# anon-WO0242455.53, Uncharacterized protein, isoform D, Drosophila melanogaster

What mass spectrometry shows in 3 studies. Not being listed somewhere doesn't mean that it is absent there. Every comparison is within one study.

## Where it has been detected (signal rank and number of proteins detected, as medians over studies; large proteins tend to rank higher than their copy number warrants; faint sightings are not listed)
  larva: no. 2800 of 5100 (2 studies, 2500 to 3200)
  prepupa: no. 3900 of 6900 (1 study)

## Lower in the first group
  dissected guts of adult female Drosophila melanogaster | P. entomophila infection (16 h) vs uninfected | 2.6x (n=5)